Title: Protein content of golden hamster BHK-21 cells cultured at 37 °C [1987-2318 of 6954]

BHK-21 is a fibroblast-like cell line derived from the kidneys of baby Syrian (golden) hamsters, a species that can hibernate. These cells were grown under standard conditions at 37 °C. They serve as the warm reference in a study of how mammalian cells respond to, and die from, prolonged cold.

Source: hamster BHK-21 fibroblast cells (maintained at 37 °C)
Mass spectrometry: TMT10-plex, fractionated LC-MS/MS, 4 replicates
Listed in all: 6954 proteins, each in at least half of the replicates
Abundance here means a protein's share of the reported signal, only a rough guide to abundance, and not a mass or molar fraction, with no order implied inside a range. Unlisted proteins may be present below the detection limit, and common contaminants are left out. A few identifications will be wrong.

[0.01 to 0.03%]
Acsl5, Long-chain-fatty-acid--CoA ligase
Acss3, Acyl-CoA synthetase short-chain family member 3 mitochondrial
Agl, Glycogen debranching enzyme
Aip, AH receptor-interacting protein
Aldh4a1, Multifunctional fusion protein
Ampd2, AMP deaminase
Arfip1, Arfaptin-1 isoform X1
Arhgef40, Rho guanine nucleotide exchange factor 40 isoform X4
Armc10, Armadillo repeat-containing protein 10
Asah1, Acid ceramidase
Bcas2, Pre-mRNA-splicing factor SPF27
Bnip1, Vesicle transport protein SEC20
Cadm1, Cell adhesion molecule 1 isoform X6
Camk2d, calcium/calmodulin-dependent protein kinase
Capns1, Calpain small subunit 1
Capza2, F-actin-capping protein subunit alpha
Carhsp1, Calcium-regulated Heat-stable protein 1
Ccdc88a, Girdin isoform X4
Ccdc90b, Coiled-coil domain-containing protein 90B mitochondrial
Cdc42bpb, non-specific serine/threonine protein kinase
Cdk12, Cyclin-dependent kinase 12
Cdk13, Cyclin-dependent kinase 13
Celf1, CUGBP Elav-like family member 1 isoform X4
Cep55, Centrosomal protein of 55 kDa
Chid1, Chitinase domain-containing protein 1
Chmp1a, Charged multivesicular body protein 1a
Ckap2, Cytoskeleton-associated protein 2
Cmpk1, UMP-CMP kinase
Cnbp, CCHC-type zinc finger nucleic acid binding protein
Cog2, Conserved oligomeric Golgi complex subunit 2
Cope, Coatomer subunit epsilon
Cpox, coproporphyrinogen oxidase
Creld2, protein disulfide-isomerase
Crip2, Cysteine-rich protein 2
Crkl, Crk-like protein
CUNH11orf58, Small acidic protein
CUNH14orf159, UPF0317 protein C14orf159 homolog mitochondrial
CUNH19orf43, Telomerase RNA component interacting RNase
Dazap1, DAZ-associated protein 1 isoform X4
Ddx47, RNA helicase
Ddx56, RNA helicase
Decr1, 2 4-dienoyl-CoA reductase [(3E)-enoyl-CoA-producing]
Dhfr, Dihydrofolate reductase
Dimt1, rRNA adenine N(6)-methyltransferase
Dpf2, Zinc finger protein ubi-d4 isoform X2
Dync1i2, Cytoplasmic dynein 1 intermediate chain 2
Efr3a, Protein EFR3 homolog A isoform X1
Egfr, Receptor protein-tyrosine kinase
Eif2b1, Translation initiation factor eIF2B subunit alpha
Eif2b2, Translation initiation factor eIF2B subunit beta
Eif3k, Eukaryotic translation initiation factor 3 subunit K
Emc2, ER membrane protein complex subunit 2
Emd, Emerin
Entpd5, nucleoside diphosphate phosphatase
Eps15, Epidermal growth factor receptor substrate 15 isoform X2
Eps15l1, Epidermal growth factor receptor substrate 15-like 1
Ergic3, Endoplasmic reticulum-Golgi intermediate compartment protein
Exoc3, Exocyst complex component 3
Exosc9, Exosome complex component RRP45
Fam114a1, protein NOXP20 isoform X1
Fam129a, Protein Niban
Fars2, phenylalanine--tRNA ligase
Gabarapl2, Gamma-aminobutyric acid receptor-associated protein-like 2
Gatad2b, Transcriptional repressor p66-beta isoform X2
Glo1, lactoylglutathione lyase
Gphn, Gephyrin
Grwd1, Glutamate-rich WD repeat-containing protein 1
Hacd3, Very-long-chain (3R)-3-hydroxyacyl-CoA dehydratase
Hdac2, Histone deacetylase
Hdac6, Histone deacetylase 6 isoform X4
Heatr3, HEAT repeat-containing protein 3 isoform X1
Hmga2, High mobility group protein HMGI-C isoform X1
Hnrnph1, Heterogeneous nuclear ribonucleoprotein H isoform X5
Hspa14, Heat shock 70 kDa protein 14
Il6st, Interleukin-6 receptor subunit beta
Kiaa0319l, Dyslexia-associated protein KIAA0319-like protein homolog
Kif1bp, KIF-binding protein
Klhl22, Kelch-like protein 22
Kpna2, Importin subunit alpha
Lbr, Delta(14)-sterol reductase LBR
Lmo7, LIM domain only protein 7 isoform X1
LOC101822555, Cysteine-rich protein 1
LOC101825327, Metal transporter
LOC101826700, Alanyl-tRNA editing protein Aarsd1
LOC101828166, Dehydrogenase/reductase SDR family member 7
LOC101831032, vesicle-fusing ATPase
LOC101833334, Cytochrome b5 reductase 4
LOC101836744, Dynein light chain
LOC101841209, tRNA 4-demethylwyosine synthase (AdoMet-dependent)
LOC106021444, Protein SON
LOC106022674, Small nuclear ribonucleoprotein-associated protein
LOC110339705, Selenocysteine-specific elongation factor
LOC110339728, GTP-binding protein Rheb
LOC110340072, G-rich sequence factor 1
LOC110340429, Obscurin-like
Lrba, Lipopolysaccharide-responsive and beige-like anchor protein
Man2c1, alpha-mannosidase
Mms19, MMS19 nucleotide excision repair protein
Mrpl3, Large ribosomal subunit protein uL3m
Mrpl41, 39S ribosomal protein L41 mitochondrial
Mrpl45, Large ribosomal subunit protein mL45
Mrps7, Small ribosomal subunit protein uS7m
Mtif2, Translation initiation factor IF-2 mitochondrial
Mycbp2, RCR-type E3 ubiquitin transferase
Myo1d, Unconventional myosin-Id
Naa35, N-alpha-acetyltransferase 35 NatC auxiliary subunit
Ncapd3, Condensin-2 complex subunit D3
Ndufa10, NADH dehydrogenase [ubiquinone] 1 alpha subcomplex subunit 10 mitochondrial
Ndufa7, NADH dehydrogenase [ubiquinone] 1 alpha subcomplex subunit 7
Ndufaf1, Complex I intermediate-associated protein 30 mitochondrial
Ndufs8, NADH dehydrogenase [ubiquinone] iron-sulfur protein 8 mitochondrial
Nek9, non-specific serine/threonine protein kinase
Nf1, Neurofibromin
Nfkb1, Nuclear factor NF-kappa-B p105 subunit
Nipsnap2, Protein NipSnap homolog 2 isoform X2
Nle1, Notchless protein homolog 1
Nmt2, Glycylpeptide N-tetradecanoyltransferase
Nol9, Polynucleotide 5'-hydroxyl-kinase NOL9
Npc1, Niemann-Pick C1 protein
Ocrl, phosphoinositide 5-phosphatase
P3h3, procollagen-proline 3-dioxygenase
Pcid2, PCI domain-containing protein 2
Pdgfrb, Platelet-derived growth factor receptor beta
Pdpk1, 3-phosphoinositide-dependent protein kinase 1
Pdpr, Pyruvate dehydrogenase phosphatase regulatory subunit mitochondrial
Pepd, Xaa-Pro dipeptidase
Phip, PH-interacting protein
Pigs, GPI transamidase component PIG-S
Pip4k2c, Phosphatidylinositol 5-phosphate 4-kinase type-2 gamma
Pkn1, protein kinase C
Pkn2, protein kinase C
Plscr3, Phospholipid scramblase
Plxna1, Plexin-A1
Pold1, DNA polymerase
Polr3b, DNA-directed RNA polymerase subunit beta
Ppig, peptidylprolyl isomerase
Ppil4, Peptidyl-prolyl cis-trans isomerase
Ppp1cb, Serine/threonine-protein phosphatase
Ppp1r18, Phostensin isoform X2
Prim1, DNA primase
Prrc2b, Protein PRRC2B isoform X4
Psmb4, Proteasome subunit beta
Rab3ip, Rab-3A-interacting protein isoform X1
Racgap1, Rac GTPase-activating protein 1
Rbbp5, Retinoblastoma-binding protein 5
Rdh11, Retinol dehydrogenase 11
Recql, ATP-dependent DNA helicase
Rfc5, Replication factor C subunit 5
Rhoa, Transforming protein RhoA
Rps19bp1, Active regulator of SIRT1
Rrad, GTP-binding protein
Scaf11, Protein SCAF11 isoform X3
Scly, Selenocysteine lyase
Sdhaf2, Succinate dehydrogenase assembly factor 2 mitochondrial
Sec24b, Protein transport protein Sec24B
Selenof, Selenoprotein F
Sema3c, Semaphorin-3C
Sema4c, Semaphorin-4C isoform X2
Sept6, Septin
Sf3b6, Splicing factor 3B subunit 6
Sh3bgrl, SH3 domain-binding glutamic acid-rich-like protein 1
Sh3glb2, Endophilin-B2
Sil1, Nucleotide exchange factor SIL1
Slc12a6, Solute carrier family 12 member 6 isoform X3
Slc27a4, long-chain-fatty-acid--CoA ligase
Slc38a1, Sodium-coupled neutral amino acid transporter 1
Slc7a5, Large neutral amino acids transporter small subunit 1
Slu7, Pre-mRNA-splicing factor SLU7
Smad4, Mothers against decapentaplegic homolog
Snap91, Clathrin coat assembly protein AP180 isoform X9
Snrnp40, U5 small nuclear ribonucleoprotein 40 kDa protein
Snx6, Sorting nexin-6
Srsf11, Serine/arginine-rich splicing factor 11 isoform X5
Stag1, Cohesin subunit SA
Stx12, Syntaxin-12
Sub1, Activated RNA polymerase II transcriptional coactivator p15
Tbc1d2, TBC1 domain family member 2A
Tbk1, Serine/threonine-protein kinase TBK1
Tfip11, Tuftelin-interacting protein 11
Thbs3, Thrombospondin-3
Tm9sf1, Transmembrane 9 superfamily member
Tm9sf2, Transmembrane 9 superfamily member
Tnrc6b, Trinucleotide repeat-containing gene 6B protein
Tns2, Tensin-2 isoform X3
Tpbg, Trophoblast glycoprotein
Trio, non-specific serine/threonine protein kinase
Trip13, Pachytene checkpoint protein 2 homolog
Trmt1l, TRMT1-like protein
Tubgcp3, Gamma-tubulin complex component 3
Ube2k, E2 ubiquitin-conjugating enzyme
Ube2o, (E3-independent) E2 ubiquitin-conjugating enzyme
Ufm1, Ubiquitin-fold modifier 1
Usp4, Ubiquitin carboxyl-terminal hydrolase
Vars2, Valine--tRNA ligase mitochondrial
Vcpip1, ubiquitinyl hydrolase 1
Vps16, Vacuolar protein sorting-associated protein 16 homolog
Vps41, Vacuolar protein sorting-associated protein 41 homolog
Wbp2, WW domain-binding protein 2 isoform X3
Wdr18, WD repeat-containing protein 18
Wdr33, Pre-mRNA 3' end processing protein WDR33 isoform X1
Xpo4, Exportin-4
Zc3h13, Zinc finger CCCH domain-containing protein 13
Zc3hc1, Nuclear-interacting partner of ALK
Zcchc6, RNA uridylyltransferase
Zer1, Protein zer-1 homolog

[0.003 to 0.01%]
Adam9, Disintegrin and metalloproteinase domain-containing protein 9
Ahcyl1, Adenosylhomocysteinase
Akap1, A-kinase anchor protein 1 mitochondrial
Akt1, RAC-alpha serine/threonine-protein kinase
Ank2, Ankyrin-2
Arhgap22, Rho GTPase-activating protein 22 isoform X1
Armcx3, Armadillo repeat-containing X-linked protein 3
Atrn, Attractin
Bag5, BAG family molecular chaperone regulator 5
Baz1a, Bromodomain adjacent to zinc finger domain protein 1A
Btaf1, TATA-binding protein-associated factor 172
Btf3l4, Transcription factor BTF3
Casc3, Protein CASC3
Ccdc25, Coiled-coil domain-containing protein 25
Cfap20, Cilia- and flagella-associated protein 20
Chmp2a, Charged multivesicular body protein 2a
Chmp3, Charged multivesicular body protein 3
Cmbl, Carboxymethylenebutenolidase homolog
Coasy, Bifunctional coenzyme A synthase
Cog1, Conserved oligomeric Golgi complex subunit 1
Cpne3, Copine-3
Cwc22, Pre-mRNA-splicing factor CWC22 homolog
Dnmt3a, DNA (cytosine-5-)-methyltransferase
Ecsit, Evolutionarily conserved signaling intermediate in Toll pathway mitochondrial
Edf1, Endothelial differentiation-related factor 1
Elmo1, Engulfment and Cell motility protein 1 isoform X1
Endod1, Endonuclease domain-containing 1 protein
Erap1, Aminopeptidase
Exoc7, Exocyst complex component 7
Fam162a, Protein FAM162A
Fkbp15, peptidylprolyl isomerase
Fryl, Protein furry homolog-like
Gabpa, GA-binding protein alpha chain
Gale, UDP-glucose 4-epimerase
Galk1, galactokinase
Gclm, GCS light chain
Gga2, ADP-ribosylation factor-binding protein GGA2
Gne, Bifunctional UDP-N-acetylglucosamine 2-epimerase/N-acetylmannosamine kinase isoform X1
Gng12, Guanine nucleotide-binding protein subunit gamma
Gosr2, Golgi SNAP receptor complex member 2 isoform X2
Gtf2a2, Transcription initiation factor IIA subunit 2
Hbs1l, HBS1-like protein
Hibch, 3-hydroxyisobutyryl-CoA hydrolase
Hmgcl, Hydroxymethylglutaryl-CoA lyase mitochondrial
Hnrnph2, Heterogeneous nuclear ribonucleoprotein H2
Hnrnph3, Heterogeneous nuclear ribonucleoprotein H3 isoform X3
Igf2bp2, Insulin-like growth factor 2 mRNA-binding protein 2 isoform X2
Ints13, Protein asunder homolog
Kdm3b, Lysine-specific demethylase
Lmf2, Lipase maturation factor
LOC101822412, General transcription factor 3C polypeptide 3
LOC101830222, Testis-expressed protein 264-like
LOC101833816, Tubulin beta chain
LOC101834602, H-2 class II histocompatibility antigen A-U alpha chain
LOC101834611, RNA helicase
LOC101836267, Surfeit locus protein 4
LOC101836746, Cytochrome c oxidase subunit
LOC101838729, THO complex subunit 5 homolog
LOC101838738, CXXC motif containing zinc binding protein
LOC101840895, Adaptin ear-binding coat-associated protein 2
LOC101843348, Coronin
LOC106023010, N(4)-(Beta-N-acetylglucosaminyl)-L-asparaginase- like
Lonp2, Lon protease homolog 2 peroxisomal
Lpcat3, Lysophospholipid acyltransferase 5
Luzp1, Leucine zipper protein 1
M6pr, Cation-dependent mannose-6-phosphate receptor
Mapk1, Mitogen-activated protein kinase
Mapk14, Mitogen-activated protein kinase 14
Mavs, mitochondrial antiviral-signaling protein isoform X1
Med1, Mediator of RNA polymerase II transcription subunit 1
Mrpl46, Large ribosomal subunit protein mL46
Mta1, Metastasis-associated protein MTA1 isoform X6
Ndufb5, NADH dehydrogenase [ubiquinone] 1 beta subcomplex subunit 5 mitochondrial
Necap1, Adaptin ear-binding coat-associated protein 1
Optn, Optineurin
Oxsr1, Serine/threonine-protein kinase OSR1
Parp3
Pcnp, PEST proteolytic signal-containing nuclear protein
Pcyox1l, Prenylcysteine oxidase-like
Pdcl3, Phosducin-like protein 3
Pdlim1, PDZ and LIM domain protein 1
Pgm5, Phosphoglucomutase-like protein 5
Plin3, Perilipin
Pls1, Plastin-1
Polb, DNA polymerase
Prepl, Prolyl endopeptidase
Prpsap1, Phosphoribosyl pyrophosphate synthase-associated protein 1 isoform X1
Psmb6, Proteasome subunit beta
Ptbp2, Polypyrimidine tract-binding protein 2 isoform X4
Ptpn2, Tyrosine-protein phosphatase non-receptor type
Ralb, Ras-related protein Ral-B
Ralgps2, Ras-specific guanine nucleotide-releasing factor RalGPS2 isoform X2
Raver1, Ribonucleoprotein PTB-binding 1
Rpl22l1, 60S ribosomal protein L22-like 1 isoform X2
Rpl29, 60S ribosomal protein L29
Rpp40, Ribonuclease P protein subunit p40 isoform X3
Rrp15, RRP15-like protein
Rtca, RNA 3'-terminal phosphate cyclase
Safb2, Scaffold attachment factor B2
Sept11, Septin
Slc25a20, Mitochondrial carnitine/acylcarnitine carrier protein
Slc39a6, Zinc transporter ZIP6
Smndc1, Survival of motor neuron-related-splicing factor 30
Smpd4, Sphingomyelin phosphodiesterase 4 isoform X3
Snap23, Synaptosomal-associated protein
Snrpd1, Small nuclear ribonucleoprotein Sm D1
Snx27, Sorting nexin-27 isoform X1
Snx30, Sorting nexin-30
Snx7, Sorting nexin-7
Spata5, vesicle-fusing ATPase
Spcs3, Signal peptidase complex subunit 3
Spg21, Maspardin
Spryd4, SPRY domain-containing protein 4
Tamm41, Phosphatidate cytidylyltransferase mitochondrial
Tarsl2, threonine--tRNA ligase
Timm50, Mitochondrial import inner membrane translocase subunit TIM50
Timp1, Metalloproteinase inhibitor 1
Ube4a, Ubiquitin conjugation factor E4
Ubfd1, Ubiquitin domain-containing protein UBFD1
Vdac1, Voltage-dependent anion-selective channel protein 1
Vps13a, Vacuolar protein sorting-associated protein 13A
Vps18, Vacuolar protein sorting-associated protein 18 homolog
Wtap, Pre-mRNA-splicing regulator WTAP
Xxylt1, Xyloside xylosyltransferase 1
Yars2, Tyrosine--tRNA ligase
Yes1, Tyrosine-protein kinase
Zc3h14, Zinc finger CCCH domain-containing protein 14